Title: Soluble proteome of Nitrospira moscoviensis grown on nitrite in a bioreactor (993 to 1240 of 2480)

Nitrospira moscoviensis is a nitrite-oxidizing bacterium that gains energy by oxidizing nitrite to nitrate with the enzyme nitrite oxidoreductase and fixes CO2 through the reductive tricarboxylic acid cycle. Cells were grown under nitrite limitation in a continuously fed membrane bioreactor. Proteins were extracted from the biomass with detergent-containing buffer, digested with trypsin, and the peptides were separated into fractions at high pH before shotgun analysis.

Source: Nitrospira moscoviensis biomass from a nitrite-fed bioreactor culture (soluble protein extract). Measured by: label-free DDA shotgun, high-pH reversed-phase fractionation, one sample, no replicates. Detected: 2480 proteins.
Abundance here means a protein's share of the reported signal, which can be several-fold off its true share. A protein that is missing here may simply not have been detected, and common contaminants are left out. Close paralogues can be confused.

rank	gene	description	share (ppm)
993	msbA	Lipid A export ATP-binding/permease protein MsbA	86
994	NITMOv2_3471	TRAM domain-containing protein	86
995	NITMOv2_0428	Uncharacterized protein	86
996	NITMOv2_3317	L-2-hydroxyglutarate oxidase	86
997	hisA	1-(5-phosphoribosyl)-5-[(5-phosphoribosylamino)methylideneamino] imidazole-4-carboxamide isomerase	86
998	gspF	General secretion pathway protein F	86
999	purM	Phosphoribosylformylglycinamidine cyclo-ligase	85
1000	NITMOv2_1166	Putative Transcriptional regulator AsnC family (Modular protein)	85
1001	cbbE	Ribulose-phosphate 3-epimerase	85
1002	phoB	DNA-binding response regulator in two-component regulatory system with PhoR (Or CreC)	85
1003	NITMOv2_3764	PepSY domain-containing protein	85
1004	NITMOv2_1466	Outer membrane lipoprotein-sorting protein	85
1005	NITMOv2_2264	DNA 3'-5' helicase	84
1006	NITMOv2_1737	Uncharacterized protein	84
1007	NITMOv2_1135	4Fe-4S ferredoxin-type domain-containing protein	84
1008	lolC	Lipoprotein-releasing system transmembrane protein LolC	84
1009	yhbC	Ribosome maturation factor RimP	84
1010	plsX	Phosphate acyltransferase	84
1011	NITMOv2_3055	PIN domain-containing protein	84
1012	relA	GTP pyrophosphokinase	84
1013	rsfS	Ribosomal silencing factor RsfS	84
1014	rfaEb	D-beta-D-heptose 1-phosphate adenosyltransferase	84
1015	moeB	Molybdopterin synthase sulfurylase	83
1016	NITMOv2_2684	Putative anti-sigma regulatory factor serine/threonine protein kinase	83
1017	NITMOv2_1315	PilZ domain-containing protein	82
1018	NITMOv2_0724	Putative ABC transporter auxiliary component ATP-dependent toluene efflux transporter	82
1019	lpxK	Tetraacyldisaccharide 4'-kinase	82
1020	NITMOv2_0344	Carbamoyltransferase	82
1021	NITMOv2_3711	Lipoprotein	82
1022	NITMOv2_3407	Oxidoreductase domain protein	81
1023	NITMOv2_4545	TonB C-terminal domain-containing protein	81
1024	NITMOv2_0917	Antitoxin SocA-like Panacea domain-containing protein	81
1025	NITMOv2_0590	S-adenosylmethionine decarboxylase	81
1026	NITMOv2_1688	Rhodanese-like protein	81
1027	ald	Alanine dehydrogenase	81
1028	mobB	Molybdopterin-guanine dinucleotide biosynthesis protein B	81
1029	NITMOv2_3166	Uncharacterized protein	81
1030	NITMOv2_0086	Copper-containing nitrite reductase	81
1031	NITMOv2_3654	Putative O-methyltransferase family 2	81
1032	NITMOv2_4338	Putative 6-pyruvoyl-tetrahydropterin synthase (Modular protein)	80
1033	NITMOv2_0320	Uncharacterized protein	80
1034	NITMOv2_0667	SMP-30/Gluconolactonase/LRE-like region domain-containing protein	80
1035	NITMOv2_0666	Uncharacterized protein	80
1036	NITMOv2_4820	Putative Inositol-phosphate phosphatase	79
1037	aroE	Shikimate dehydrogenase (NADP(+))	79
1038	NITMOv2_4588	Putative RNA polymerase sigma-E factor (Sigma-24)	79
1039	rplR	50S ribosomal protein L18	79
1040	NITMOv2_3741	Putative Phosphotransferase	78
1041	comD	Sulfopyruvate decarboxylase alpha subunit	78
1042	NITMOv2_2529	Uncharacterized protein	78
1043	ybbA	Putative transporter subunit: ATP-binding component of ABC superfamily	78
1044	argH	Argininosuccinate lyase	77
1045	aroB	3-dehydroquinate synthase	77
1046	NITMOv2_1827	Putative Vitamin B12 import system periplasmic binding protein BtuF	77
1047	NITMOv2_3422	Uncharacterized protein	77
1048	NITMOv2_2396	Putative Thiamine biosynthesis protein ThiS	77
1049	pgm	Phosphoglucomutase	77
1050	NITMOv2_1458	Uncharacterized protein	77
1051	NITMOv2_1254	Uncharacterized protein	77
1052	NITMOv2_1178	Uncharacterized protein	76
1053	cmk	Cytidylate kinase	76
1054	pyrB	Aspartate carbamoyltransferase	76
1055	NITMOv2_3826	Uncharacterized protein	76
1056	NITMOv2_1134	Farnesyl-diphosphate farnesyltransferase	76
1057	tpiA	Triosephosphate isomerase	76
1058	NITMOv2_0577	HEPN domain-containing protein	75
1059	NITMOv2_0139	Epimerase family protein YfcH	75
1060	rfbD	dTDP-4-dehydrorhamnose reductase	75
1061	NITMOv2_4300	Uncharacterized protein	75
1062	NITMOv2_1147	Band 7 domain-containing protein	75
1063	ffh	Signal recognition particle protein	75
1064	NITMOv2_1264	Uncharacterized protein	74
1065	NITMOv2_3025	Lipoprotein	74
1066	rpsT	30S ribosomal protein S20	74
1067	NITMOv2_3176	Uncharacterized protein	74
1068	NITMOv2_4056	Putative ABC-type transport system ATPase component	74
1069	NITMOv2_2318	Plasmid stabilization system	74
1070	NITMOv2_2323	ChrR-like cupin domain-containing protein	73
1071	NITMOv2_0246	Outer membrane protein assembly factor BamE domain-containing protein	73
1072	NITMOv2_1321	Uncharacterized protein	73
1073	NITMOv2_1081	Methyltransferase domain-containing protein	73
1074	NITMOv2_3709	Putative Hydrolase beta-lactamase-like	73
1075	NITMOv2_1866	Putative FAD/FMN-containing dehydrogenase glycolate oxidase fused subunits GlcD and GlcF	73
1076	NITMOv2_2478	Ribosomal RNA small subunit methyltransferase E	73
1077	NITMOv2_4821	3-hydroxyacid dehydrogenase	73
1078	NITMOv2_1443	LPS-assembly protein LptD	73
1079	purK	N5-carboxyaminoimidazole ribonucleotide synthase	73
1080	NITMOv2_0869	Cell shape-determining protein MreC	72
1081	ychF	Ribosome-binding ATPase YchF	72
1082	NITMOv2_2263	Uncharacterized protein	72
1083	NITMOv2_0169	OmpA-like domain-containing protein	72
1084	NITMOv2_3860	Uncharacterized protein	71
1085	sthA	Putative soluble pyridine nucleotide transhydrogenase	71
1086	NITMOv2_3878	HTH tetR-type domain-containing protein	71
1087	pyk	Pyruvate kinase	71
1088	ureB	Urease subunit beta	71
1089	NITMOv2_4059	Putative 3-oxoadipate enol-lactonase	71
1090	pafA	Pup--protein ligase	70
1091	NITMOv2_2259	HicB family protein	70
1092	lnt	Apolipoprotein N-acyltransferase	70
1093	NITMOv2_1097	IPT/TIG domain-containing protein	70
1094	mazG	Nucleoside triphosphate pyrophosphohydrolase	70
1095	NITMOv2_4412	Saccharopine dehydrogenase	70
1096	glgA	Glycogen synthase	70
1097	gmd	GDP-mannose 4 6-dehydratase	70
1098	NITMOv2_1181	HEAT repeat domain-containing protein	70
1099	rnhC	Ribonuclease	69
1100	NITMOv2_0923	Addiction module antidote protein	69
1101	trmI	tRNA (adenine(58)-N(1))-methyltransferase TrmI	69
1102	argJ	Arginine biosynthesis bifunctional protein ArgJ	69
1103	NITMOv2_2895	Sigma-54 dependent transcriptional regulator	69
1104	ddlB	D-alanine--D-alanine ligase	69
1105	NITMOv2_3123	Uncharacterized protein	69
1106	hisZ	ATP phosphoribosyltransferase regulatory subunit	69
1107	zraR	Transcriptional regulatory protein ZraR	69
1108	NITMOv2_1729	Radical SAM core domain-containing protein	68
1109	NITMOv2_0247	N-acetyltransferase GNAT family	68
1110	NITMOv2_1868	MoaD/ThiS family protein	68
1111	NITMOv2_1708	Uncharacterized protein	68
1112	NITMOv2_4033	Putative Nitrite oxidoreductase alpha subunit	68
1113	NITMOv2_1746	Thiamine-binding protein domain-containing protein	68
1114	NITMOv2_1240	Nucleotide-binding protein NITMOv2_1240	68
1115	nrdZ	Vitamin B12-dependent ribonucleotide reductase	67
1116	NITMOv2_0828	DUF2442 domain-containing protein	67
1117	NITMOv2_3492	Asparagine synthetase	67
1118	panB	3-methyl-2-oxobutanoate hydroxymethyltransferase	67
1119	trpF	N-(5'-phosphoribosyl)anthranilate isomerase	67
1120	hisG	ATP phosphoribosyltransferase	67
1121	fabH	3-oxoacyl-[acyl-carrier-protein] synthase 3	67
1122	NITMOv2_1005	Rhodanese domain-containing protein	67
1123	crtB	Phytoene synthase	67
1124	NITMOv2_4555	Lipoprotein SmpA/OmlA domain-containing protein	67
1125	NITMOv2_0793	Uncharacterized protein	67
1126	NITMOv2_0677	Methylene-tetrahydrofolate reductase C-terminal-like domain-containing protein	66
1127	NITMOv2_3872	Glycosyl transferase family 2	66
1128	NITMOv2_2468	Haloacid dehalogenase subfamily IA	66
1129	NITMOv2_3122	Nucleotidyl transferase AbiEii/AbiGii toxin family protein	66
1130	exbD	Biopolymer transport protein ExbD	66
1131	NITMOv2_0314	Right handed beta helix domain-containing protein	65
1132	NITMOv2_1615	PepSY domain-containing protein	65
1133	NITMOv2_0792	Putative transmembrane signal transduction receptor and sigma-54 dependent response regulator	65
1134	NITMOv2_4528	Putative Uroporphyrinogen III synthase HemD	65
1135	NITMOv2_2362	dITP/XTP pyrophosphatase	65
1136	NITMOv2_2498	Uncharacterized protein	65
1137	NITMOv2_1455	DUF507 domain-containing protein	65
1138	NITMOv2_4044	EfeO-type cupredoxin-like domain-containing protein	65
1139	NITMOv2_1744	Cytochrome c-type biogenesis protein H Ig-like domain-containing protein	65
1140	NITMOv2_3585	Uncharacterized protein	65
1141	rmlC	dTDP-4-dehydrorhamnose 3 5-epimerase	65
1142	NITMOv2_1349	Phytanoyl-CoA dioxygenase	65
1143	NITMOv2_3680	TPM domain-containing protein	65
1144	NITMOv2_0963	Putative Regulatory protein FmdB family	64
1145	ispU	Isoprenyl transferase	64
1146	NITMOv2_0781	Uncharacterized protein	64
1147	NITMOv2_3142	SpoVT-AbrB domain-containing protein	64
1148	secG	Protein-export membrane protein SecG	64
1149	NITMOv2_0810	Uncharacterized protein	64
1150	sqr	Sulfide:quinone oxidoreductase	63
1151	ureA	Urease subunit gamma	63
1152	hisI	Histidine biosynthesis bifunctional protein HisIE	63
1153	NITMOv2_1993	Group 1 truncated hemoglobin	63
1154	NITMOv2_0128	DNA2/NAM7 helicase helicase domain-containing protein	63
1155	murD	UDP-N-acetylmuramoylalanine--D-glutamate ligase	63
1156	NITMOv2_1037	Putative Imidazolonepropionase	63
1157	NITMOv2_0705	Putative Cytochrome c biogenesis protein ResB-like	62
1158	NITMOv2_4136	Transcriptional regulator	62
1159	NITMOv2_2100	DUF255 domain-containing protein	62
1160	NITMOv2_2265	PD-(D/E)XK endonuclease-like domain-containing protein	62
1161	NITMOv2_4852	Na+-translocating membrane potential-generating system MpsC domain-containing protein	62
1162	lolD	Lipoprotein-releasing system ATP-binding protein LolD	62
1163	NITMOv2_0039	Alkyl hydroperoxide reductase AhpD	62
1164	NITMOv2_3652	Light-independent protochlorophyllide reductase subunit B-like C-terminal domain-containing protein	61
1165	scpB	Segregation and condensation protein B	61
1166	NITMOv2_1280	Putative quinol-cytochrome c reductase cytochrome b subunit	61
1167	NITMOv2_0926	Phosphodiesterase/alkaline phosphatase D	61
1168	NITMOv2_3858	CBS domain-containing protein	61
1169	NITMOv2_1425	Putative Pytoene desaturase	61
1170	NITMOv2_0729	Uncharacterized protein	61
1171	NITMOv2_3208	Polymerase nucleotidyl transferase domain-containing protein	61
1172	NITMOv2_1377	HTH cro/C1-type domain-containing protein	61
1173	NITMOv2_4602	Putative Peptidase M16	61
1174	merP	Mercuric transport protein periplasmic component	61
1175	NITMOv2_4632	Putative Glyoxalase	60
1176	NITMOv2_4788	YcfA family protein	60
1177	fmt	Methionyl-tRNA formyltransferase	60
1178	NITMOv2_1123	Response regulator contains GGDEF domain	60
1179	NITMOv2_1318	Uncharacterized protein	60
1180	rpoE	RNA polymerase sigma factor	60
1181	proB	Glutamate 5-kinase	59
1182	lptB	Putative lipopolysaccharide transport protein B: ATP-binding component of ABC superfamily	59
1183	NITMOv2_3663	PKD/Chitinase domain-containing protein	59
1184	NITMOv2_4078	Putative Glutaredoxin	59
1185	NITMOv2_2227	Helix-hairpin-helix domain-containing protein	59
1186	NITMOv2_4436	Putative Glycosyl transferase family 39	59
1187	NITMOv2_1833	Cysteine-rich CWC	59
1188	NITMOv2_4805	Lipoprotein SmpA/OmlA domain-containing protein	59
1189	NITMOv2_0120	TnsA endonuclease	59
1190	NITMOv2_2379	Putative regulatory protein FmdB zinc ribbon domain-containing protein	58
1191	NITMOv2_2572	PepSY domain-containing protein	58
1192	NITMOv2_0966	ABC transporter domain-containing protein	58
1193	NITMOv2_3488	Uncharacterized protein	58
1194	ureG	Urease accessory protein UreG	58
1195	NITMOv2_0515	Putative two-component sensor histidine kinase	58
1196	cobQ	Cobyric acid synthase	58
1197	NITMOv2_0464	Putative phytochrome sensor protein	58
1198	NITMOv2_3444	Putative P-loop guanosine triphosphatase CobW-like	58
1199	NITMOv2_4295	Chemotaxis methyl-accepting receptor HlyB-like 4HB MCP domain-containing protein	58
1200	NITMOv2_4069	Putative Ferredoxin-thioredoxin reductase catalytic subunit	58
1201	xthA	Exodeoxyribonuclease III	57
1202	NITMOv2_3257	Sigma-54 dependent transcriptional regulator	57
1203	NITMOv2_3523	Putative restriction endonuclease domain-containing protein	57
1204	cusR	DNA-binding response regulator in two-component regulatory system with CusS	57
1205	NITMOv2_3560	Cell division protein FtsX	57
1206	NITMOv2_4629	Peptidylprolyl isomerase	57
1207	NITMOv2_1697	Uncharacterized protein	57
1208	NITMOv2_3243	Uncharacterized protein	57
1209	NITMOv2_1474	Lipoprotein	56
1210	NITMOv2_4749	Addiction module component	56
1211	NITMOv2_1463	HIRAN domain family	56
1212	NITMOv2_0119	Putative Transposon Tn7 transposition protein TnsB	56
1213	NITMOv2_2092	Uncharacterized protein	55
1214	NITMOv2_3885	Putative Small-conductance mechanosensitive ion channel	55
1215	rpmG	50S ribosomal protein L33	55
1216	pup	Prokaryotic ubiquitin-like protein Pup	55
1217	NITMOv2_0470	Putative Ribonuclease Z	55
1218	NITMOv2_3399	UDP-N-acetylglucosamine 2-epimerase-like protein	55
1219	NITMOv2_0154	Signal transduction response regulator receiver domain	54
1220	NITMOv2_0589	Uncharacterized protein	54
1221	NITMOv2_0946	Tetratricopeptide repeat protein	54
1222	NITMOv2_4357	Putative transcription regulator with HTH domain	54
1223	NITMOv2_3827	DUF2934 domain-containing protein	54
1224	napG	Ferredoxin-type protein NapG	54
1225	NITMOv2_1136	TFIIS N-terminal domain-containing protein	54
1226	NITMOv2_3499	Glycosyltransferase 2-like domain-containing protein	54
1227	NITMOv2_3830	Putative Universal stress protein	53
1228	NITMOv2_4144	Transcriptional regulator NifA subfamily Fis Family	53
1229	NITMOv2_3614	Cytochrome c-552/4 domain-containing protein	53
1230	NITMOv2_0183	Uncharacterized protein	53
1231	NITMOv2_1337	EVE domain-containing protein	53
1232	NITMOv2_0654	DUF177 domain-containing protein	53
1233	NITMOv2_0196	HEAT repeat domain-containing protein	53
1234	uvrB	UvrABC system protein B	53
1235	NITMOv2_2937	Helix-turn-helix domain protein	53
1236	NITMOv2_1883	Type III restriction protein res subunit	52
1237	NITMOv2_2389	DUF5069 domain-containing protein	52
1238	accA	Acetyl-coenzyme A carboxylase carboxyl transferase subunit alpha	52
1239	NITMOv2_0358	Putative Acyltransferase	52
1240	NITMOv2_0141	PDZ domain-containing protein	52